**EG:63B12.11, GEO02601p1 in Drosophila melanogaster**

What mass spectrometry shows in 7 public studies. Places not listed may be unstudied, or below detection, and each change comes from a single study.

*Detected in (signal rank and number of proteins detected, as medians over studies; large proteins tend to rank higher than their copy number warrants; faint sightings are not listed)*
- flight muscle: no. 900 of 2200 (1 study)
- prepupa: no. 2400 of 6900 (1 study)
- larva: no. 2500 of 5000 (1 study)
- testis: no. 3000 of 5700 (1 study)

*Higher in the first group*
- whole third instar Drosophila melanogaster larvae; heterozygous atg2 mutation vs mtDNA mutator alone: 1.9× (n=4)
- whole third instar Drosophila melanogaster larvae; heterozygous dilp1 mutation vs mtDNA mutator alone: 2.1× (n=4)

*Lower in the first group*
- whole third instar Drosophila melanogaster larvae; POLγ exonuclease-deficient mtDNA mutator vs tamas wild-type control: 2.3× (n=4)

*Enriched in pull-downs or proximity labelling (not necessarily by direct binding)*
- anti-GFP pull-downs from ovaries of transgenic Drosophila melanogaster flies; Hrp48-GFP pull-down vs GFP alone: quantified only in Hrp48 (n=3)
- anti-GFP pull-downs from ovaries of transgenic Drosophila melanogaster flies; Vasa-GFP pull-down vs GFP alone: quantified only in Vasa (n=3)
- oligo-dT polyA+ RNA pull-downs from Drosophila S2 cells; UV crosslinked vs non-crosslinked: 9.2× (n=3)
- oligo-dT polyA+ RNA pull-downs from Drosophila S2 cells; formaldehyde crosslinked vs non-crosslinked: 21× (n=3)

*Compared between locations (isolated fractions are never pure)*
- Drosophila melanogaster; jump muscle vs flight muscle: 2.3× lower (n=2)